## RABGAP1 RAB GTPase activating protein 1 in Gallus gallus

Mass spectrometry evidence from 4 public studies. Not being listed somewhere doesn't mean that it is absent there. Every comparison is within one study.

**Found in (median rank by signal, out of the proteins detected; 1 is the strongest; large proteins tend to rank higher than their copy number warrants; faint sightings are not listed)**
- brain — no. 1400 of 6300 (1 study)
- bursa of Fabricius (Gallus gallus with Reticuloendotheliosis virus) — no. 1400 of 5600 (1 study)
- midbrain — no. 2200 of 5800 (1 study)
- chondrogenic micromass culture — no. 4000 of 5900 (1 study)